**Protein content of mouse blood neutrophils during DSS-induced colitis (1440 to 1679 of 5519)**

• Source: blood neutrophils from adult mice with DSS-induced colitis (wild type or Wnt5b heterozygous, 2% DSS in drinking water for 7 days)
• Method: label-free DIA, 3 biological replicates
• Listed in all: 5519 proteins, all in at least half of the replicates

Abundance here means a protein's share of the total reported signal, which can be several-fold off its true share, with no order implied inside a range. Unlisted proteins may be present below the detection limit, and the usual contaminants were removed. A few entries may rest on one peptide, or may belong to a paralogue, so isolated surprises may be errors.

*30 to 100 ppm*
Abr (Active breakpoint cluster region-related protein) [Q5SSL4]; Abraxas2 (BRISC complex subunit Abraxas 2) [Q3TCJ1]; Acaa1a (3-ketoacyl-CoA thiolase A, peroxisomal) [Q921H8]; Acadm (Medium-chain specific acyl-CoA dehydrogenase, mitochondrial) [P45952]; Acat1 (Acetyl-CoA acetyltransferase, mitochondrial) [Q8QZT1]; Acot9 (Acyl-coenzyme A thioesterase 9, mitochondrial) [Q9R0X4]; Acsl5 (Long-chain-fatty-acid--CoA ligase 5) [Q8JZR0]; Adnp (Activity-dependent neuroprotector homeobox protein) [Q9Z103]; Ago2 (Protein argonaute-2) [Q8CJG0]; Aldh3a2 (Aldehyde dehydrogenase family 3 member A2) [P47740]; Aldh4a1 (Delta-1-pyrroline-5-carboxylate dehydrogenase, mitochondrial) [Q8CHT0]; Ankfy1 (Rabankyrin-5) [Q810B6]; Apoe (Apolipoprotein E) [P08226]; Arglu1 (Arginine and glutamate-rich protein 1) [Q3UL36]; Arhgap27 (Rho GTPase-activating protein 27) [A2AB59]; Arhgef2 (Rho guanine nucleotide exchange factor 2) [Q60875]; Arpc5l (Actin-related protein 2/3 complex subunit 5-like protein) [Q9D898]; Asap1 (Arf-GAP with SH3 domain, ANK repeat and PH domain-containing protein 1) [Q9QWY8]; Asl (Argininosuccinate lyase) [Q91YI0]; Ass1 (Argininosuccinate synthase) [P16460]; Atp6v1c1 (V-type proton ATPase subunit C 1) [Q9Z1G3].
Atp6v1d (V-type proton ATPase subunit D) [P57746]; Babam2 (BRISC and BRCA1-A complex member 2) [Q8K3W0]; Basp1 (Brain acid soluble protein 1) [Q91XV3]; Bcap31 (B-cell receptor-associated protein 31) [Q61335]; Bid (BH3-interacting domain death agonist) [P70444]; Bles03 (UPF0696 protein C11orf68 homolog) [Q8VD62]; Blvra (Biliverdin reductase A) [Q9CY64]; Bmx (Cytoplasmic tyrosine-protein kinase BMX) [P97504]; Brd4 (Bromodomain-containing protein 4) [Q9ESU6]; Brk1 (Protein BRICK1) [Q91VR8]; Btf3l4 (Transcription factor BTF3 homolog 4) [Q9CQH7]; C2cd5 (C2 domain-containing protein 5) [Q7TPS5]; Cand2 (Cullin-associated NEDD8-dissociated protein 2) [Q6ZQ73]; Caprin1 (Caprin-1) [Q60865]; Cask (Peripheral plasma membrane protein CASK) [O70589]; Ccr1 (C-C chemokine receptor type 1) [P51675]; Ccz1 (Vacuolar fusion protein CCZ1 homolog) [Q8C1Y8]; Cd68 (Macrosialin) [P31996]; Cdc37 (Hsp90 co-chaperone Cdc37) [Q61081]; Cdc5l (Cell division cycle 5-like protein) [Q6A068]; Cebpb (CCAAT/enhancer-binding protein beta) [P28033].
Cemip2 (Cell surface hyaluronidase) [Q5FWI3]; Ces1d (Carboxylesterase 1D) [Q8VCT4]; Chdh (Choline dehydrogenase, mitochondrial) [Q8BJ64]; Chordc1 (Cysteine and histidine-rich domain-containing protein 1) [Q9D1P4]; Cir1 (Corepressor interacting with RBPJ 1) [Q9DA19]; Clec5a (C-type lectin domain family 5 member A) [Q9R007]; Cmtr1 (Cap-specific mRNA (nucleoside-2'-O-)-methyltransferase 1) [Q9DBC3]; Cops3 (COP9 signalosome complex subunit 3) [O88543]; Cops4 (COP9 signalosome complex subunit 4) [O88544]; Copz1 (Coatomer subunit zeta-1) [P61924]; Cpt1a (Carnitine O-palmitoyltransferase 1, liver isoform) [P97742]; Crkl (Crk-like protein) [P47941]; Csnk2a1 (Casein kinase II subunit alpha) [Q60737]; Ctdspl2 (CTD small phosphatase-like protein 2) [Q8BG15]; Cuta (Protein CutA) [Q9CQ89]; Cxcr2 (C-X-C chemokine receptor type 2) [P35343]; Cyp4f3 (Cytochrome P450 4F3) [Q99N16]; Cyth4 (Cytohesin-4) [Q80YW0]; Dcps (m7GpppX diphosphatase) [Q9DAR7]; Ddi2 (Protein DDI1 homolog 2) [A2ADY9]; Def6 (Differentially expressed in FDCP 6) [Q8C2K1].
Denr (Density-regulated protein) [Q9CQJ6]; Derpc (Decreased expression in renal and prostate cancer protein) [P0CG14]; Dmxl2 (DmX-like protein 2) [Q8BPN8]; Dnm1l (Dynamin-1-like protein) [Q8K1M6]; Dpm1 (Dolichol-phosphate mannosyltransferase subunit 1) [O70152]; Dpp9 (Dipeptidyl peptidase 9) [Q8BVG4]; Dynlrb1 (Dynein light chain roadblock-type 1) [P62627]; Ear1 (Eosinophil cationic protein 1) [P97426]; Echs1 (Enoyl-CoA hydratase, mitochondrial) [Q8BH95]; Edf1 (Endothelial differentiation-related factor 1) [Q9JMG1]; Eif3j1 (Eukaryotic translation initiation factor 3 subunit J-A) [Q3UGC7]; Eif4g1 (Eukaryotic translation initiation factor 4 gamma 1) [Q6NZJ6]; Emd (Emerin) [O08579]; Erap1 (Endoplasmic reticulum aminopeptidase 1) [Q9EQH2]; Faf1 (FAS-associated factor 1) [P54731]; Farsa (Phenylalanine--tRNA ligase alpha subunit) [Q8C0C7]; Fasn (Fatty acid synthase) [P19096]; Fbp1 (Fructose-1,6-bisphosphatase 1) [Q9QXD6]; Fcgr3 (Low affinity immunoglobulin gamma Fc region receptor III) [P08508]; Fes (Tyrosine-protein kinase Fes/Fps) [P16879]; Fgb (Fibrinogen beta chain) [Q8K0E8].
Fgd3 (FYVE, RhoGEF and PH domain-containing protein 3) [O88842]; Fkbp15 (FK506-binding protein 15) [Q6P9Q6]; Foxk1 (Forkhead box protein K1) [P42128]; Frg1 (Protein FRG1) [P97376]; Fxr2 (RNA-binding protein FXR2) [Q9WVR4]; Fxyd5 (FXYD domain-containing ion transport regulator 5) [P97808]; G3bp1 (Ras GTPase-activating protein-binding protein 1) [P97855]; Gak (Cyclin-G-associated kinase) [Q99KY4]; Gatd1 (Glutamine amidotransferase-like class 1 domain-containing protein 1) [Q8BFQ8]; Gcnt1 (Beta-1,3-galactosyl-O-glycosyl-glycoprotein beta-1,6-N-acetylglucosaminyltransferase) [Q09324]; Glg1 (Golgi apparatus protein 1) [Q61543]; Gmpr2 (GMP reductase 2) [Q99L27]; Gna13 (Guanine nucleotide-binding protein subunit alpha-13) [P27601]; Gnas (Guanine nucleotide-binding protein G(s) subunit alpha isoforms short) [P63094]; Gng2 (Guanine nucleotide-binding protein G(I)/G(S)/G(O) subunit gamma-2) [P63213]; Gnpda1 (Glucosamine-6-phosphate deaminase 1) [O88958]; Golga3 (Golgin subfamily A member 3) [P55937]; Gorasp2 (Golgi reassembly-stacking protein 2) [Q99JX3]; Gpc1 (Glypican-1) [Q9QZF2]; Grk6 (G protein-coupled receptor kinase 6) [O70293]; Gsk3b (Glycogen synthase kinase-3 beta) [Q9WV60].
H1-0 (Histone H1.0) [P10922]; Hadh (Hydroxyacyl-coenzyme A dehydrogenase, mitochondrial) [Q61425]; Hccs (Holocytochrome c-type synthase) [P53702]; Hip1r (Huntingtin-interacting protein 1-related protein) [Q9JKY5]; Hm13 (Signal peptide peptidase) [Q9D8V0]; Hnrnpll (Heterogeneous nuclear ribonucleoprotein L-like) [Q921F4]; Hspa2 (Heat shock-related 70 kDa protein 2) [P17156]; Htt (Huntingtin) [P42859]; Huwe1 (E3 ubiquitin-protein ligase HUWE1) [Q7TMY8]; Idh3g (Isocitrate dehydrogenase [NAD] subunit gamma 1, mitochondrial) [P70404]; Ifi204 (Interferon-activable protein 204) [P0DOV2]; Ifi211 (Interferon-activable protein 211) [P0DOV1]; Ilf2 (Interleukin enhancer-binding factor 2) [Q9CXY6]; Inhba (Inhibin beta A chain) [Q04998]; Inpp5e (Phosphatidylinositol polyphosphate 5-phosphatase type IV) [Q9JII1]; Irak4 (Interleukin-1 receptor-associated kinase 4) [Q8R4K2]; Isg15 (Ubiquitin-like protein ISG15) [Q64339]; Itpa (Inosine triphosphate pyrophosphatase) [Q9D892]; Lgals1 (Galectin-1) [P16045]; Lipg (Endothelial lipase) [Q9WVG5]; Lrrc47 (Leucine-rich repeat-containing protein 47) [Q505F5].
Lsm2 (U6 snRNA-associated Sm-like protein LSm2) [O35900]; Lsm4 (U6 snRNA-associated Sm-like protein LSm4) [Q9QXA5]; Ltb4r (Leukotriene B4 receptor 1) [O88855]; Manba (Beta-mannosidase) [Q8K2I4]; Mars1 (Methionine--tRNA ligase, cytoplasmic) [Q68FL6]; Mcm4 (DNA replication licensing factor MCM4) [P49717]; Mcts1 (Malignant T-cell-amplified sequence 1) [Q9DB27]; Memo1 (Protein MEMO1) [Q91VH6]; Mob4 (MOB-like protein phocein) [Q6PEB6]; Mpp1 (55 kDa erythrocyte membrane protein) [P70290]; Mpst (3-mercaptopyruvate sulfurtransferase) [Q99J99]; Mthfd1l (Monofunctional C1-tetrahydrofolate synthase, mitochondrial) [Q3V3R1]; N4bp2l1 (NEDD4-binding protein 2-like 1) [Q3V2Q8]; Naga (Alpha-N-acetylgalactosaminidase) [Q9QWR8]; Ncbp1 (Nuclear cap-binding protein subunit 1) [Q3UYV9]; Ndufa4 (Cytochrome c oxidase subunit NDUFA4) [Q62425]; Ndufb11 (NADH dehydrogenase [ubiquinone] 1 beta subcomplex subunit 11, mitochondrial) [O09111]; Ndufs1 (NADH-ubiquinone oxidoreductase 75 kDa subunit, mitochondrial) [Q91VD9]; Nfatc3 (Nuclear factor of activated T-cells, cytoplasmic 3) [P97305]; Nhsl2 (NHS-like protein 2) [B1AXH1]; Nipsnap3b (Protein NipSnap homolog 3B) [Q9CQE1].
Nop58 (Nucleolar protein 58) [Q6DFW4]; Nploc4 (Nuclear protein localization protein 4 homolog) [P60670]; Nqo2 (Ribosyldihydronicotinamide dehydrogenase [quinone]) [Q9JI75]; Nrm (Nurim) [Q8VC65]; Nt5c2 (Cytosolic purine 5'-nucleotidase) [Q3V1L4]; Nt5dc1 (5'-nucleotidase domain-containing protein 1) [Q8C5P5]; Nucb1 (Nucleobindin-1) [Q02819]; Oxct1 (Succinyl-CoA:3-ketoacid coenzyme A transferase 1, mitochondrial) [Q9D0K2]; Pacs1 (Phosphofurin acidic cluster sorting protein 1) [Q8K212]; Pdlim2 (PDZ and LIM domain protein 2) [Q8R1G6]; Pfdn5 (Prefoldin subunit 5) [Q9WU28]; Pfdn6 (Prefoldin subunit 6) [Q03958]; Plaa (Phospholipase A-2-activating protein) [P27612]; Plcl2 (Inactive phospholipase C-like protein 2) [Q8K394]; Plpbp (Pyridoxal phosphate homeostasis protein) [Q9Z2Y8]; Ppil1 (Peptidyl-prolyl cis-trans isomerase-like 1) [Q9D0W5]; Ppm1g (Protein phosphatase 1G) [Q61074]; Ppp1r2 (Protein phosphatase inhibitor 2) [Q9DCL8]; Prex1 (Phosphatidylinositol 3,4,5-trisphosphate-dependent Rac exchanger 1 protein) [Q69ZK0]; Prg2 (Bone marrow proteoglycan) [Q61878]; Prkaa1 (5'-AMP-activated protein kinase catalytic subunit alpha-1) [Q5EG47].
Prkag1 (5'-AMP-activated protein kinase subunit gamma-1) [O54950]; Prkar2b (cAMP-dependent protein kinase type II-beta regulatory subunit) [P31324]; Prkcb (Protein kinase C beta type) [P68404]; Prrc2c (Protein PRRC2C) [Q3TLH4]; Psmc5 (26S proteasome regulatory subunit 8) [P62196]; Psmd12 (26S proteasome non-ATPase regulatory subunit 12) [Q9D8W5]; Psmd4 (26S proteasome non-ATPase regulatory subunit 4) [O35226]; Ptgr2 (Prostaglandin reductase 2) [Q8VDQ1]; Ptpn11 (Tyrosine-protein phosphatase non-receptor type 11) [P35235]; Ptpre (Receptor-type tyrosine-protein phosphatase epsilon) [P49446]; Purb (Transcriptional regulator protein Pur-beta) [O35295]; Pycr3 (Pyrroline-5-carboxylate reductase 3) [Q9DCC4]; Rab18 (Ras-related protein Rab-18) [P35293]; Rab35 (Ras-related protein Rab-35) [Q6PHN9]; Rad23a (UV excision repair protein RAD23 homolog A) [P54726]; Rala (Ras-related protein Ral-A) [P63321]; Rasgrp2 (RAS guanyl-releasing protein 2) [Q9QUG9]; Raver1 (Ribonucleoprotein PTB-binding 1) [Q9CW46]; Rbm25 (RNA-binding protein 25) [B2RY56]; Rgs14 (Regulator of G-protein signaling 14) [P97492]; Rigi (Antiviral innate immune response receptor RIG-I) [Q6Q899].
Rin3 (Ras and Rab interactor 3) [P59729]; Rpa2 (Replication protein A 32 kDa subunit) [Q62193]; Rpl39 (Large ribosomal subunit protein eL39) [P62892]; Rprd1b (Regulation of nuclear pre-mRNA domain-containing protein 1B) [Q9CSU0]; Rps6ka2 (Ribosomal protein S6 kinase alpha-2) [Q9WUT3]; Sacm1l (Phosphatidylinositol-3-phosphatase SAC1) [Q9EP69]; Samd9l (Sterile alpha motif domain-containing protein 9-like) [Q69Z37]; Scamp2 (Secretory carrier-associated membrane protein 2) [Q9ERN0]; Selenof (Selenoprotein F) [Q9ERR7]; Septin2 (Septin-2) [P42208]; Sf3a3 (Splicing factor 3A subunit 3) [Q9D554]; Slc25a20 (Mitochondrial carnitine/acylcarnitine carrier protein) [Q9Z2Z6]; Slc44a2 (Choline transporter-like protein 2) [Q8BY89]; Smad2 (Mothers against decapentaplegic homolog 2) [Q62432]; Smap2 (Stromal membrane-associated protein 2) [Q7TN29]; Smarcal1 (SWI/SNF-related matrix-associated actin-dependent regulator of chromatin subfamily A-like protein 1) [Q8BJL0]; Smc2 (Structural maintenance of chromosomes protein 2) [Q8CG48]; Smchd1 (Structural maintenance of chromosomes flexible hinge domain-containing protein 1) [Q6P5D8]; Spcs1 (Signal peptidase complex subunit 1) [Q9D958]; Spcs3 (Signal peptidase complex subunit 3) [Q6ZWQ7]; Sptb (Spectrin beta chain, erythrocytic) [P15508].
Srp68 (Signal recognition particle subunit SRP68) [Q8BMA6]; Ssrp1 (FACT complex subunit SSRP1) [Q08943]; Strap (Serine-threonine kinase receptor-associated protein) [Q9Z1Z2]; Taok3 (Serine/threonine-protein kinase TAO3) [Q8BYC6]; Tars1 (Threonine--tRNA ligase 1, cytoplasmic) [Q9D0R2]; Tbc1d20 (TBC1 domain family member 20) [Q9D9I4]; Tia1 (Cytotoxic granule associated RNA binding protein TIA1) [P52912]; Tm9sf3 (Transmembrane 9 superfamily member 3) [Q9ET30]; Tmem30a (Cell cycle control protein 50A) [Q8VEK0]; Tmem33 (Transmembrane protein 33) [Q9CR67]; Tmem63a (Mechanosensitive cation channel TMEM63A) [Q91YT8]; Tmx1 (Thioredoxin-related transmembrane protein 1) [Q8VBT0]; Tnfaip8l2 (Tumor necrosis factor alpha-induced protein 8-like protein 2) [Q9D8Y7]; Tpd52l2 (Tumor protein D54) [Q9CYZ2]; Tprg1l (Tumor protein p63-regulated gene 1-like protein) [Q9DBS2]; Tspan14 (Tetraspanin-14) [Q8QZY6]; Tspo (Translocator protein) [P50637]; Tut7 (Terminal uridylyltransferase 7) [Q5BLK4]; Txndc12 (Thioredoxin domain-containing protein 12) [Q9CQU0]; Ube2z (Ubiquitin-conjugating enzyme E2 Z) [Q3UE37]; Ubl5 (Ubiquitin-like protein 5) [Q9EPV8].
Ufc1 (Ubiquitin-fold modifier-conjugating enzyme 1) [Q9CR09]; Ugdh (UDP-glucose 6-dehydrogenase) [O70475]; Unc119b (Protein unc-119 homolog B) [Q8C4B4]; Upf1 (Regulator of nonsense transcripts 1) [Q9EPU0]; Uqcr10 (Cytochrome b-c1 complex subunit 9) [Q8R1I1]; Usp7 (Ubiquitin carboxyl-terminal hydrolase 7) [Q6A4J8]; Vwf (von Willebrand factor) [Q8CIZ8]; Washc2 (WASH complex subunit 2) [Q6PGL7]; Znf207 (BUB3-interacting and GLEBS motif-containing protein ZNF207) [Q9JMD0].